## Large ribosomal subunit protein bL9c (CHLRE_12g556050v5), Chlamydomonas reinhardtii

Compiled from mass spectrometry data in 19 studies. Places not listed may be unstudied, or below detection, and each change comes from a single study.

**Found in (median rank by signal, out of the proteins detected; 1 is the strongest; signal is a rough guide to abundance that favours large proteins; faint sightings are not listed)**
* cultured cells  no. 290 of 2300 (15 studies, middle half 230 to 370)

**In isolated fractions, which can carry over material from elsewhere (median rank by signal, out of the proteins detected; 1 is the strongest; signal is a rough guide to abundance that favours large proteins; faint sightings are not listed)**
* cultured cells, membranes  no. 160 of 1800 (1 study)
* culture medium  no. 120 of 450 (1 study)
* cultured cells, thylakoids  no. 300 of 2200 (1 study)

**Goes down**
* very low CO2 (24 h) vs high CO2, in wild type, in Chlamydomonas reinhardtii CC-4349 cells grown photoautotrophically: 1.6x (n=6)

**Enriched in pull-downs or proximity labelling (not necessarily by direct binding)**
* uL5c-HA pull-down vs untagged control, both at 25 °C, in anti-HA pull-downs of plastid ribosomes (uL5c-HA) from Chlamydomonas reinhardtii CC-1690 cells vs anti-HA pull-downs from Chlamydomonas reinhardtii CC-1690 cells without HA-tagged protein: 21x (n=3)
* uL5c-HA pull-down vs untagged control, both after 15 min at 40 °C, in anti-HA pull-downs of plastid ribosomes (uL5c-HA) from Chlamydomonas reinhardtii CC-1690 cells vs anti-HA pull-downs from Chlamydomonas reinhardtii CC-1690 cells without HA-tagged protein: 5.8x (n=3)
* uL5c-HA pull-down vs untagged control, both after 180 min at 40 °C, in anti-HA pull-downs of plastid ribosomes (uL5c-HA) from Chlamydomonas reinhardtii CC-1690 cells vs anti-HA pull-downs from Chlamydomonas reinhardtii CC-1690 cells without HA-tagged protein: 19x (n=3)